# Danio rerio nrcamb (Neuronal cell adhesion molecule)

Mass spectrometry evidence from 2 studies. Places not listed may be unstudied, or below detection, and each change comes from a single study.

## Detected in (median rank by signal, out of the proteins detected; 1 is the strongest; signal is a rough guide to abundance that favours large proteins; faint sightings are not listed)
• embryo [no. 4100 of 7700 (1 study)]

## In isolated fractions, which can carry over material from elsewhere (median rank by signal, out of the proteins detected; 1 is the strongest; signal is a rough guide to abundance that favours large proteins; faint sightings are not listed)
• lens, nucleus [no. 130 of 1500 (1 study)]
• lens, cortex [no. 350 of 1600 (1 study)]

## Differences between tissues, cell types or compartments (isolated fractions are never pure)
• lens nucleus vs lens cortex [lens of adult wild-type AB zebrafish]: 4.2× higher (n=3)